# Isoeugenol sulfate

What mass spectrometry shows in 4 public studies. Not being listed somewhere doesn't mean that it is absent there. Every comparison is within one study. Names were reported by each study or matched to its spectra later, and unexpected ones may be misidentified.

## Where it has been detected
* urine (Homo sapiens) — 2 studies
* blood serum (Homo sapiens with Plasmodium falciparum) — 1 study
* blood serum (Homo sapiens) — 1 study
* blood plasma (Homo sapiens) — 1 study